## Pollinated versus unpollinated wild-type Micro-Tom tomato ovaries two days after anthesis

Wild-type Micro-Tom tomato flowers were either pollinated or left unpollinated, and their ovaries were collected two days after anthesis. Pollination triggers fruit set, in which gibberellin signalling releases the ovary from growth arrest and it becomes a strong sink for sugars. Metabolites were measured by gas chromatography–time-of-flight mass spectrometry after derivatization.

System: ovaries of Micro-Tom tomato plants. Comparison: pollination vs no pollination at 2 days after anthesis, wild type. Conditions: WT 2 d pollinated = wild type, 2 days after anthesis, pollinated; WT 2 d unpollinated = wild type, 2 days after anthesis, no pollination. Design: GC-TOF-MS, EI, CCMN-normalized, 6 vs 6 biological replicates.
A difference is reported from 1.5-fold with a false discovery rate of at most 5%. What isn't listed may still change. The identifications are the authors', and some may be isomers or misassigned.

Of 89 compounds compared, 14 were higher and 11 lower in “WT 2 d pollinated” than in “WT 2 d unpollinated”.

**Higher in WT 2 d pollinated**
* Trehalose [21x]
* Homoserine [6.6x]
* 3-Aminopiperidin-2-one [3.7x]
* Glucuronic acid [3.4x]
* Ornithine [3.1x]
* Shikimic acid [2.8x]
* Glycine [2.6x]
* 4-Aminobutyric acid [2.4x]
* Xylose [2.2x]
* Methionine [1.9x]
* Serine [1.9x]
* Threonic acid [1.7x]
* Alanine [1.6x]
* Cysteine [1.6x]

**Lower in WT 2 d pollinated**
* Stigmasterol [4.5x]
* Raffinose [4.1x]
* alpha-Tocopherol [2.6x]
* Serotonin [2.6x]
* Galactinol [2.5x]
* Phenylalanine [2.4x]
* beta-Sitosterol [2.4x]
* Tryptophan [2.4x]
* Tyrosine [2.2x]
* Saccharic acid [2.1x]
* Arabinose [1.7x]

Trehalose shows the largest increase in pollinated ovaries. Glycine, serine, ornithine and 4-aminobutyric acid also rise. Raffinose and its precursor galactinol fall, together with the aromatic amino acids phenylalanine, tyrosine and tryptophan and the sterols stigmasterol and beta-sitosterol.